Title: Integrin alpha-2 (ITGA2) in Homo sapiens (entries 1 to 298 of 894)

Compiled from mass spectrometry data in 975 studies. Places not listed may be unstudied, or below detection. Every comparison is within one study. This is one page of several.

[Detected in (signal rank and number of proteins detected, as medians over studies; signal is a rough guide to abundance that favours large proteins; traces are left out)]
SU.86.86 cells [no. 94 of 7900 (1 study)]
pancreatic cancer cell lines [no. 68 of 3500 (1 study)]
placenta barrier model [no. 97 of 7000 (1 study)]
HFF-1 cells (Homo sapiens with Human betaherpesvirus 5) [no. 120 of 5100 (1 study)]
N/TERT-1 keratinocytes [no. 170 of 6900 (1 study)]
KYSE-270 cells [no. 230 of 8300 (1 study)]
BPH1 cells [no. 110 of 1600 (1 study)]
PSN1 cells [no. 290 of 8900 (1 study)]
BJ-5ta cells [no. 240 of 6400 (1 study)]
hepatic stellate cells [no. 240 of 6400 (1 study)]
HBLAK cells [no. 150 of 2400 (1 study)]
NCI-H1568 cells [no. 270 of 7200 (1 study)]
MRC-5 cells (Homo sapiens with Simian adenovirus Y25 with Severe acute respiratory syndrome coronavirus 2) [no. 250 of 5900 (1 study)]
RERF-LC-KJ cells [no. 190 of 3300 (1 study)]
RT-112 cells [no. 180 of 2600 (1 study)]
Tig120 fibroblasts [no. 230 of 3500 (1 study)]
urothelial tumor cells [no. 250 of 3700 (1 study)]
valve interstitial cells [no. 360 of 7600 (1 study)]
SF188 cells [no. 220 of 2800 (1 study)]
bile duct [no. 290 of 4600 (1 study)]
hTERT-BJ-5ta fibroblasts [no. 210 of 2300 (1 study)]
urothelial cells [no. 390 of 7500 (1 study)]
skin tumor [no. 370 of 6500 (1 study)]
EGI-1 cells [no. 350 of 5800 (1 study)]
SCaBER cells [no. 350 of 5400 (1 study)]
thrombus [no. 160 of 1200 (1 study)]
MDA-MB-231-LM2 cells [no. 360 of 5600 (1 study)]
bronchial epithelial cells (Homo sapiens with Severe acute respiratory syndrome coronavirus 2) [no. 350 of 5400 (1 study)]
NCI-H292 cells [no. 220 of 2000 (1 study)]
differentiated neurons [no. 280 of 3200 (1 study)]
astrocytes (Homo sapiens with Human immunodeficiency virus 1 with Severe acute respiratory syndrome coronavirus 2) [no. 370 of 5600 (1 study)]
astrocytes (Homo sapiens with Severe acute respiratory syndrome coronavirus 2) [no. 380 of 5600 (1 study)]
platelets [no. 290 of 3100 (7 studies, 36 to 350)]
urothelial cells (Homo sapiens with BK polyomavirus) [no. 450 of 7500 (1 study)]
3D bone model [no. 300 of 3300 (1 study)]
trophectoderm stem cells [no. 290 of 3000 (1 study)]
HFF-1 cells [no. 360 of 4700 (4 studies, 330 to 870)]
cerebral thrombus [no. 120 of 530 (1 study)]
HaCaT cells (Homo sapiens with Human alphaherpesvirus 1) [no. 420 of 5800 (1 study)]
internal thoracic artery endothelial cells [no. 300 of 3000 (1 study)]
astrocytes [no. 390 of 4800 (2 studies, 340 to 440)]
liver sinusoidal endothelial cells [no. 470 of 6800 (1 study)]
craniopharyngioma [no. 340 of 3600 (1 study)]
MRC-5 cells [no. 340 of 3500 (3 studies, 310 to 430)]
PEO1 cells [no. 460 of 6300 (1 study)]
SNU-423 cells [no. 470 of 6600 (1 study)]
HT-1080 cells [no. 410 of 5000 (5 studies, 130 to 680)]
bronchial epithelial cells (Homo sapiens with Severe acute respiratory syndrome-related coronavirus) [no. 430 of 5400 (1 study)]
brain microvascular endothelial cells [no. 410 of 4900 (5 studies, 370 to 920)]
IMR-90 cells [no. 510 of 7500 (1 study)]
urothelial tumoroids [no. 370 of 3800 (1 study)]
HFF-1 cells (Homo sapiens with Monkeypox virus) [no. 330 of 3000 (1 study)]
MDA-MB-435 cells [no. 280 of 2000 (1 study)]
HPAF-II cells [no. 380 of 3800 (2 studies, 330 to 430)]
limbal epithelial stem cells [no. 400 of 4100 (1 study)]
endothelial cells [no. 320 of 2700 (2 studies, 300 to 340)]
SUIT-2.028 cells [no. 270 of 1700 (1 study)]
HPAC cells [no. 320 of 2400 (3 studies, 240 to 450)]
MKN45 cells [no. 320 of 2400 (1 study)]
H4 cells [no. 490 of 5100 (1 study)]
bronchial epithelial cells [no. 420 of 3700 (3 studies, 420 to 630)]
WI-38 cells [no. 350 of 2500 (1 study)]
low-grade serous ovarian carcinoma cell lines [no. 520 of 5500 (1 study)]
dermal lymphatic endothelial cells [no. 480 of 4600 (1 study)]
OE33 cells [no. 480 of 4600 (2 studies, 340 to 620)]
OKF6/TERT1 cells [no. 470 of 4100 (1 study)]
HCA2 fibroblasts [no. 330 of 2000 (1 study)]
LPS141 cells [no. 600 of 6600 (1 study)]
HUVEC [no. 580 of 6000 (7 studies, 95 to 1400)]
blood platelets [no. 380 of 2600 (4 studies, 200 to 620)]
epidermal keratinocytes [no. 410 of 2900 (3 studies, 79 to 1200)]
LS180 cells [no. 790 of 11000 (1 study)]
PC-3 cells [no. 610 of 6400 (9 studies, middle half 440 to 1100)]
SW1463 cells [no. 720 of 8600 (1 study)]
SK-N-SH cells (Homo sapiens with Severe acute respiratory syndrome coronavirus 2) [no. 530 of 4600 (1 study)]
SNU-C5 cells (Homo sapiens with Escherichia coli) [no. 750 of 9100 (1 study)]
aortic endothelial cells [no. 630 of 6100 (2 studies, 420 to 830)]
fibroblasts (Homo sapiens with Human betaherpesvirus 5) [no. 670 of 6900 (1 study)]
keratinocytes [no. 520 of 4100 (6 studies, 160 to 1300)]
luminal progenitor cells [no. 620 of 5800 (1 study)]
HCCLM3 cells [no. 640 of 5800 (1 study)]
Panc-1 cells [no. 610 of 5300 (9 studies, middle half 510 to 870)]
HCC827 cells [no. 570 of 4500 (2 studies, 550 to 590)]
coronary artery smooth muscle cells [no. 510 of 3600 (2 studies, 400 to 610)]
SNU-C5 cells [no. 780 of 8000 (1 study)]
cancer cell lines [no. 710 of 6600 (1 study)]
EBC-1 cells [no. 620 of 5000 (2 studies, 280 to 960)]
bladder cancer cell lines [no. 610 of 4900 (1 study)]
pancreatic cancer cells [no. 630 of 5100 (2 studies, 490 to 770)]
LM2 cells [no. 760 of 7400 (1 study)]
blood outgrowth endothelial cells [no. 830 of 8300 (1 study)]
lung endothelial cells [no. 840 of 8500 (1 study)]
N/TERT keratinocytes [no. 630 of 4700 (1 study)]
Calu-3 cells (Homo sapiens with Severe acute respiratory syndrome coronavirus 2) [no. 790 of 7400 (4 studies, 440 to 1300)]
coronary artery endothelial cells [no. 580 of 3900 (4 studies, 210 to 1200)]
cardiac endothelial cells [no. 850 of 8400 (1 study)]
Calu-3 cells [no. 810 of 7400 (2 studies, 320 to 1300)]
SCC13 cells [no. 620 of 4400 (1 study)]
BJ fibroblasts [no. 470 of 2500 (1 study)]
granulosa cells [no. 600 of 4000 (4 studies, 390 to 900)]
brain endothelial cells [no. 880 of 8500 (1 study)]
MDA-MB-231 cells [no. 610 of 4100 (37 studies, middle half 420 to 1200)]
white matter [no. 530 of 3100 (4 studies, 260 to 1500)]
liver endothelial cells [no. 880 of 8400 (1 study)]
trophoblast stem cells [no. 700 of 5200 (2 studies, 200 to 1200)]
pancreatic tumor epithelium [no. 550 of 3200 (1 study)]
SNU-387 cells [no. 770 of 6300 (2 studies, 750 to 800)]
metastatic pancreatic ductal adenocarcinoma tumor [no. 820 of 7000 (1 study)]
endothelial colony forming cells [no. 900 of 8300 (1 study)]
SK-N-SH cells (Homo sapiens with West Nile virus) [no. 560 of 3200 (1 study)]
prostate cancer cells [no. 910 of 8400 (2 studies, 670 to 1100)]
ventricular zone [no. 510 of 2600 (1 study)]
alveolar type 2 epithelial cells [no. 510 of 2600 (1 study)]
VM-Cub-1 cells [no. 490 of 2400 (1 study)]
SK-N-SH cells [no. 580 of 3300 (1 study)]
low-grade serous ovarian cancer cells [no. 590 of 3400 (1 study)]
HFE145 cells [no. 500 of 2400 (1 study)]
testicular peritubular cells [no. 520 of 2600 (2 studies, 290 to 760)]
kidney endothelial cells [no. 960 of 8500 (1 study)]
CuFi-5 cells [no. 630 of 3700 (1 study)]
meibomian gland carcinoma cells [no. 650 of 3800 (1 study)]
head and neck squamous cell carcinoma tumor [no. 1000 of 9200 (1 study)]
skin fibroblasts [no. 660 of 3900 (10 studies, middle half 350 to 950)]
mesenchymal stem cells [no. 740 of 4800 (4 studies, 280 to 2800)]
NCM460 cells [no. 400 of 1300 (1 study)]
Hep3B2.1-7 cells [no. 890 of 6600 (1 study)]
fibroblasts (Homo sapiens with Murine respirovirus) [no. 940 of 7300 (1 study)]
umbilical vein endothelial cells [no. 810 of 5400 (5 studies, 580 to 1700)]
HCC1937 cells [no. 710 of 4100 (1 study)]
SK-N-SH cells (Homo sapiens with Japanese encephalitis virus) [no. 630 of 3200 (1 study)]
DU145 cells [no. 880 of 6200 (2 studies, 850 to 920)]
thyroid gland [no. 710 of 4000 (1 study)]
NCI-H23 cells [no. 840 of 5400 (2 studies, 390 to 1300)]
epidermis [no. 580 of 2600 (1 study)]
intestinal epithelial cell monolayers [no. 850 of 5500 (1 study)]
occipital artery [no. 750 of 4200 (1 study)]
kidney tubular epithelial cells [no. 1100 of 9200 (1 study)]
1BR3-hTERT cells [no. 1000 of 7400 (1 study)]
dermal fibroblasts [no. 860 of 5300 (10 studies, middle half 700 to 1100)]
SUM159PT cells [no. 900 of 5600 (6 studies, 200 to 3400)]
AGS cells [no. 880 of 5300 (3 studies, 720 to 1400)]
RPE1 cells [no. 740 of 3800 (4 studies, 480 to 1300)]
AsPC-1 cells [no. 760 of 4000 (3 studies, 340 to 1000)]
HFFF-TERT fibroblasts (Homo sapiens with human cytomegalovirus) [no. 920 of 5800 (1 study)]
143B cells [no. 820 of 4500 (1 study)]
iPSC-derived endothelial cells [no. 1000 of 6700 (1 study)]
MFM223 and MDA-MB-231 cells [no. 1000 of 6900 (1 study)]
giant cell tumor of bone cells [no. 1000 of 7000 (1 study)]
SiHa cells (Homo sapiens with Human papillomavirus type 16) [no. 780 of 3900 (1 study)]
cultured breast cell line [no. 1000 of 6900 (1 study)]
pancreatic ductal adenocarcinoma cells [no. 480 of 1400 (1 study)]
peripheral blood mononuclear cells [no. 1000 of 6300 (3 studies, 520 to 1800)]
cervical squamous cell carcinoma cells [no. 1000 of 6300 (1 study)]
enteroids [no. 1000 of 6300 (1 study)]
DKFZ-BT66 cells [no. 970 of 5700 (1 study)]
HaCaT cells [no. 820 of 3900 (7 studies, 410 to 1200)]
SW1990 cells [no. 1100 of 7000 (1 study)]
breast cell lines [no. 650 of 2300 (1 study)]
renal proximal tubular epithelial cells [no. 1200 of 7500 (1 study)]
Capan-2 cells [no. 660 of 2400 (3 studies, 610 to 750)]
myospheres [no. 670 of 2500 (1 study)]
myoblasts [no. 790 of 3400 (1 study)]
DAOY cells [no. 1000 of 5900 (2 studies, 620 to 1500)]
gastric cancer cell lines [no. 1200 of 7500 (1 study)]
HFFF-TERT fibroblasts (Homo sapiens with Human betaherpesvirus 5) [no. 1200 of 7000 (2 studies, 1000 to 1300)]
H292 cells [no. 570 of 1700 (1 study)]
fibroblasts [no. 1100 of 5700 (6 studies, 190 to 2400)]
renal proximal tubular epithelial cells (Homo sapiens with BK polyomavirus) [no. 1200 of 7500 (1 study)]
tumor pericytes [no. 1100 of 5600 (1 study)]
HFFF-TERT fibroblasts (Homo sapiens with Vaccinia virus) [no. 1200 of 6900 (2 studies, 1000 to 1300)]
SCC-25 cells [no. 810 of 3300 (1 study)]
cardiac fibroblasts [no. 800 of 3200 (2 studies, 310 to 1300)]
LX-2 cells [no. 1200 of 7300 (2 studies, 980 to 1500)]
organotypic epidermis [no. 1200 of 6700 (1 study)]
patient-derived glioblastoma cells [no. 920 of 4100 (1 study)]
EA.hy926 cells [no. 1300 of 7900 (2 studies, 1100 to 1400)]
A549 cells (Homo sapiens with Influenza A virus) [no. 1200 of 7100 (4 studies, 670 to 1700)]
HFFF2 cells [no. 1200 of 6700 (1 study)]
myoblasts (Homo sapiens with Zika virus) [no. 840 of 3300 (1 study)]
gingival epithelial cells [no. 490 of 1100 (1 study)]
BxPC-3 cells [no. 850 of 3300 (3 studies, 280 to 850)]
HGEK-16 gingival keratinocytes (Homo sapiens with Aggregatibacter aphrophilus) [no. 840 of 3300 (1 study)]
cholangiocytes [no. 1300 of 7500 (1 study)]
CFPAC-1 cells [no. 690 of 2200 (2 studies, 490 to 900)]
UM-UC-3 cells [no. 960 of 4100 (2 studies, 470 to 1400)]
H441 cells [no. 1300 of 7600 (3 studies, 1000 to 1800)]
T24 cells [no. 1100 of 5700 (3 studies, 940 to 2100)]
TIG-3 cells [no. 1200 of 6700 (1 study)]
HFF cells infected with parasites (Toxoplasma gondii with Homo sapiens) [no. 960 of 4000 (1 study)]
intrahepatic cholangiocarcinoma cell lines [no. 800 of 2700 (1 study)]
dental pulp stem cells [no. 1000 of 4400 (1 study)]
LS1034 cells [no. 1400 of 7900 (1 study)]
OECM-1 cells [no. 1300 of 6700 (1 study)]
intestinal organoid monolayers (Homo sapiens with microbial community) [no. 1300 of 6300 (1 study)]
intracellular in epithelial cells (Pseudomonas aeruginosa with Homo sapiens) [no. 1000 of 4200 (1 study)]
pericytes (Homo sapiens with Human immunodeficiency virus 1 with Severe acute respiratory syndrome coronavirus 2) [no. 1300 of 6500 (1 study)]
TT cells [no. 1400 of 8100 (1 study)]
PL45 cells [no. 800 of 2500 (1 study)]
bone marrow mesenchymal stem cells [no. 1200 of 5500 (2 studies, 880 to 1500)]
proximal tubular epithelial cells [no. 1300 of 6400 (1 study)]
amnion [no. 740 of 2100 (1 study)]
HFFF-TERT fibroblasts [no. 1300 of 6900 (2 studies, 1200 to 1500)]
A431 cells [no. 1300 of 6200 (4 studies, 550 to 2200)]
cancer-associated fibroblasts [no. 1300 of 6700 (2 studies, 840 to 1800)]
SUIT-2 cells [no. 750 of 2100 (1 study)]
foreskin fibroblasts [no. 900 of 3000 (3 studies, 470 to 2200)]
QH cells [no. 980 of 3500 (1 study)]
iPSC-derived macrophages [no. 1600 of 9100 (1 study)]
blood plasma [no. 520 of 960 (4 studies, 360 to 680)]
pancreatic tumor [no. 1200 of 5100 (4 studies, 930 to 1500)]
SK-BR-3 cells [no. 1200 of 5600 (1 study)]
colon organoids [no. 1200 of 5400 (2 studies, 440 to 2000)]
Huh7 cells (Homo sapiens with SARS coronavirus) [no. 1400 of 6500 (1 study)]
bone marrow stromal stem cells [no. 1000 of 3700 (1 study)]
MCF10A cells [no. 1300 of 5600 (9 studies, middle half 950 to 1500)]
epithelial cells [no. 920 of 2900 (1 study)]
induced hepatocytes [no. 1300 of 5900 (1 study)]
cultured cancer cells [no. 1600 of 8300 (1 study)]
LGG275 astrocytoma cells [no. 1300 of 5300 (1 study)]
pericytes (Homo sapiens with Severe acute respiratory syndrome coronavirus 2) [no. 1400 of 6500 (1 study)]
SCC61 cells [no. 1000 of 3300 (1 study)]
dermal microvascular endothelial cells [no. 1400 of 6700 (2 studies, 670 to 2200)]
colon goblet cells [no. 1400 of 6800 (1 study)]
HGEK-16 gingival keratinocytes (Homo sapiens with Aggregatibacter aphrophilus with Aggregatibacter actinomycetemcomitans) [no. 1000 of 3300 (1 study)]
Huh7 cells (Homo sapiens with MERS coronavirus) [no. 1500 of 6900 (1 study)]
HGEK-16 gingival keratinocytes (Homo sapiens with Aggregatibacter actinomycetemcomitans) [no. 1000 of 3300 (1 study)]
HBEC3-KT cells [no. 1200 of 4600 (1 study)]
nasal mucosa [no. 1100 of 4000 (1 study)]
jejunal enteroids [no. 1500 of 6700 (1 study)]
colorectal cancer organoids [no. 1200 of 4600 (4 studies, 410 to 2400)]
mesangial cells [no. 1500 of 6800 (1 study)]
pericytes [no. 1500 of 6500 (1 study)]
U-87 MG cells [no. 1300 of 5200 (4 studies, 820 to 1500)]
Hs 578T cells [no. 1400 of 5600 (2 studies, 410 to 2400)]
HGEK-16 gingival keratinocytes [no. 1000 of 3100 (1 study)]
MelJuso cells [no. 1100 of 3400 (1 study)]
Huh7 cells [no. 1600 of 7400 (9 studies, middle half 1300 to 2200)]
adrenal gland [no. 1500 of 6300 (3 studies, 1400 to 1800)]
hepatocyte-like cells [no. 1100 of 3300 (1 study)]
esophagus [no. 1300 of 4600 (4 studies, 500 to 2100)]
HCT-15 cells [no. 1500 of 5900 (2 studies, 1100 to 1800)]
A549 cells [no. 1500 of 6200 (30 studies, middle half 930 to 1900)]
amniotic fluid cells [no. 1000 of 2700 (1 study)]
SQ20B cells [no. 1100 of 3200 (1 study)]
MDA-MB-415 cells [no. 1200 of 4000 (1 study)]
blood [no. 1200 of 3400 (1 study)]
pancreatic tumor stroma [no. 870 of 1900 (1 study)]
A549 cells (Homo sapiens with Severe acute respiratory syndrome coronavirus 2) [no. 1300 of 4100 (4 studies, 680 to 2400)]
RMG-1 cells [no. 1000 of 2500 (1 study)]
triple-negative breast cancer cells [no. 960 of 2300 (1 study)]
KM12C cells [no. 1600 of 6800 (1 study)]
skin dermal-epidermal junction [no. 610 of 920 (1 study)]
2102Ep cells [no. 1100 of 3200 (1 study)]
osteosarcoma cells [no. 1700 of 7100 (1 study)]
A549 cells (Homo sapiens with Influenza B virus) [no. 1500 of 5300 (1 study)]
patient-derived tumoroids [no. 1700 of 6600 (1 study)]
3D intestinal model [no. 670 of 1100 (1 study)]
HCT116 cells [no. 1500 of 5400 (31 studies, middle half 1000 to 1900)]
nasal epithelium ALI culture (Homo sapiens with Severe acute respiratory syndrome coronavirus 2) [no. 1400 of 4300 (1 study)]
DKFZ-BT40 cells [no. 1600 of 5600 (1 study)]
HT-29 cells [no. 1800 of 7100 (6 studies, 1200 to 2500)]
colorectal tumor [no. 1300 of 4000 (5 studies, 920 to 2100)]
HepG2 cells [no. 1600 of 5800 (21 studies, middle half 990 to 2000)]
mural thrombus [no. 880 of 1700 (1 study)]
intestine [no. 1100 of 2600 (1 study)]
DLD-1 cells [no. 1400 of 4600 (7 studies, 1100 to 2200)]
cardiac microtissue [no. 1200 of 3300 (1 study)]
temporal artery [no. 1400 of 4200 (1 study)]
A549 cells (Homo sapiens with Human adenovirus C serotype 5) [no. 1600 of 5600 (1 study)]
OV231 cells [no. 1800 of 7200 (1 study)]
lung adenocarcinoma cells [no. 1800 of 7100 (2 studies, 610 to 3000)]
liver metastasis [no. 1800 of 7000 (1 study)]
nasal epithelium ALI culture [no. 1400 of 4300 (1 study)]
pancreatic stellate cells [no. 1400 of 4200 (1 study)]
ABC-1 cells [no. 1300 of 3300 (1 study)]
Hs 766T cells [no. 1100 of 2700 (1 study)]
MD55A3 cells [no. 1900 of 7700 (1 study)]
MCF7 and T47D cells [no. 1900 of 7400 (1 study)]
colon [no. 1500 of 4400 (7 studies, 720 to 2400)]
glomeruli [no. 1400 of 4000 (2 studies, 1200 to 1700)]
aortic smooth muscle cells [no. 1600 of 5300 (1 study)]
BT-20 cells [no. 1700 of 6000 (2 studies, 1300 to 2200)]
air-liquid interface bronchial epithelial cultures (Homo sapiens with Rhinovirus C) [no. 990 of 1900 (1 study)]
frontal lobe [no. 1200 of 3000 (1 study)]
skeletal muscle myotubes [no. 1300 of 3400 (2 studies, 1200 to 1400)]
metastatic tumor [no. 1000 of 2100 (1 study)]
iPSC-derived cardioids [no. 1500 of 4600 (1 study)]
pleura [no. 1700 of 5500 (1 study)]
colon mucosa [no. 1400 of 3700 (4 studies, 1100 to 1700)]
kidney tubulointerstitium [no. 1900 of 6800 (1 study)]
skin organoid epidermis [no. 1900 of 7100 (1 study)]
high-grade glioma [no. 1600 of 4600 (1 study)]
MCF-7 cells [no. 1600 of 4600 (29 studies, middle half 1100 to 2000)]
lung [no. 1400 of 3400 (9 studies, middle half 1200 to 1800)]
GAMG cells [no. 2000 of 7000 (2 studies, 1800 to 2100)]
endometrial stromal cells [no. 840 of 1300 (1 study)]
HepAD38 cells [no. 1600 of 4400 (1 study)]
glioblastoma stem cells [no. 1200 of 2500 (1 study)]